== Tyro3 – Tyrosine-protein kinase receptor TYRO3 in Rattus norvegicus ==

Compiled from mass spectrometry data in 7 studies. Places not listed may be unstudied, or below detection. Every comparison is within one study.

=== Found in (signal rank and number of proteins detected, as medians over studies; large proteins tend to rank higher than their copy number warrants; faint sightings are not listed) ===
spinal cord: no. 1600 of 6200 (3 studies, 1400 to 1700)
frontal cortex: no. 3000 of 5800 (2 studies, 2900 to 3100)
hippocampus: no. 5000 of 8500 (2 studies, 4500 to 5500)